== LOC542290 (Glyceraldehyde-3-phosphate dehydrogenase), Zea mays [B4F8L7] ==

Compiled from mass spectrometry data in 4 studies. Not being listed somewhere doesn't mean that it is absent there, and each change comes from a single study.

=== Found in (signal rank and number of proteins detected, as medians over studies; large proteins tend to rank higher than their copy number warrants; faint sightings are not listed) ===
leaf; rank 56 of 1500 (3 studies, 6 to 100)

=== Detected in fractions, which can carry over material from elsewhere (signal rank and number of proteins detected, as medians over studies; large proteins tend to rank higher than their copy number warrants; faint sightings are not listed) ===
leaf, depleted of abundant proteins; rank 6 of 2100 (1 study)

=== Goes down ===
drought (10 days) vs well-watered, in inbred B73, in RuBisCO-depleted leaf extracts of maize inbred B73: 3x (n=3)
PEG osmotic stress vs control in tolerant line, in leaves of popcorn maize seedlings of the osmotic-tolerant inbred line 1824-2: 5.3x (n=3)
PEG osmotic stress vs control in sensitive line, in leaves of popcorn maize seedlings of the osmotic-sensitive inbred line 1877-3: 9.4x (n=3)